# Rattus norvegicus Janus kinase and microtubule-interacting protein 1 (Jakmip1)

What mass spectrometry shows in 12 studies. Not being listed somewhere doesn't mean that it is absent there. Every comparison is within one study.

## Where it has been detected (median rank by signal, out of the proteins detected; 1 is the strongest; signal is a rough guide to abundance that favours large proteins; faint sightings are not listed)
• hippocampus; rank 1900 of 8000 (3 studies, 1600 to 3300)
• lateral septum; rank 1400 of 3800 (1 study)
• medial prefrontal cortex; rank 2800 of 4500 (1 study)
• nucleus accumbens; rank 3300 of 5900 (2 studies, 1900 to 4800)
• INS-1E cells; rank 4400 of 10000 (1 study)
• neurointermediate lobe of pituitary; rank 4100 of 7300 (2 studies, 3700 to 4600)
• frontal cortex; rank 4400 of 6700 (1 study)

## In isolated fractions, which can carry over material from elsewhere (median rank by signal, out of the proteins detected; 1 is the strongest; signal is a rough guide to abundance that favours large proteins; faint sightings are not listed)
• INS-1E cells, nucleus; rank 2200 of 9300 (1 study)
• INS-1E cells, membranes; rank 2700 of 9300 (1 study)

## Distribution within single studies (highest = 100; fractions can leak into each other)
• fractions of INS-1E cells: nucleus 100, membranes 57, whole 27

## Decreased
• thapsigargin 200 nM (24 h) vs untreated, in rat INS-1E insulinoma cells: 1.4× (n=2)

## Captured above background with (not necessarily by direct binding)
• wild-type 14-3-3 pull-down vs K49E mutant 14-3-3 pull-down, both with vehicle, in GST-14-3-3 epsilon pull-downs from cortical neuron lysate of embryonic rats: 20× (n=3)

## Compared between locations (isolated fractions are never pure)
• membrane fraction vs total lysate, in Rattus norvegicus INS-1E cells: 1.7× higher (n=3)
• nucleus vs total lysate, in Rattus norvegicus INS-1E cells: 3.4× higher (n=3)